# F1NNM3 (EEF1A lysine and N-terminal methyltransferase), Gallus gallus

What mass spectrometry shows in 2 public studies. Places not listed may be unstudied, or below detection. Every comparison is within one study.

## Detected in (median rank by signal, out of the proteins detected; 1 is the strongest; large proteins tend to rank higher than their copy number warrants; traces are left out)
- midbrain  #3400 of 5800 (1 study)
- chondrogenic micromass culture  #3800 of 5900 (1 study)

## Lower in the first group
- day 15 vs day 1 of chondrogenic culture — chondrogenic micromass cultures from chicken embryonic limb bud chondroprogenitor cells — 2.1× (n=3)